Large ribosomal subunit protein uL15 (RPL27A) in Bos taurus

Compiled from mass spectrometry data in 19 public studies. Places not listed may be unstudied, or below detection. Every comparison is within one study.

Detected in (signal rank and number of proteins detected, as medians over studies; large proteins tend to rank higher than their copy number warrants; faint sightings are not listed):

- submandibular gland — no. 180 of 3100 (1 study)
- granulosa cells — no. 210 of 4100 (1 study)
- cumulus cells — no. 200 of 2100 (1 study)
- blastocyst — no. 380 of 2200 (2 studies, 260 to 500)
- anterior pituitary — no. 780 of 3800 (1 study)
- testis — no. 1100 of 4400 (1 study)
- myoblasts — no. 1200 of 4800 (1 study)
- 4-6 cell embryo — no. 810 of 1600 (1 study)
- milk somatic cells — no. 840 of 1500 (1 study)
- embryo — no. 970 of 1700 (1 study)
- 8-12 cell embryo — no. 1000 of 1600 (1 study)
- rumen epithelium — no. 1500 of 3000 (1 study)
- kidney — no. 2400 of 5200 (1 study)

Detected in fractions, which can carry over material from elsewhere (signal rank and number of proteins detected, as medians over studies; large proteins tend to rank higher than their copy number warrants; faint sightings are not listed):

- uterine fluid, extracellular vesicles — no. 110 of 1600 (2 studies, 39 to 180)
- liver, membranes — no. 210 of 1000 (1 study)
- heart, mitochondria — no. 480 of 3500 (1 study)
- ovarian cortex, decellularized extracellular matrix — no. 430 of 1900 (1 study)
- rod outer segments, membranes — no. 540 of 2900 (1 study)
- oviduct, decellularized extracellular matrix — no. 710 of 2500 (1 study)

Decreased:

- estrous cycle day 8-12 vs day 5-7 — corpus luteum of German Fleckvieh dairy cows — 1.8× (n=8)
- conventional differentiation medium vs undifferentiated myoblasts in myoblast medium — primary bovine myoblast lines derived from skeletal muscle and expanded in culture — 1.6× (n=2)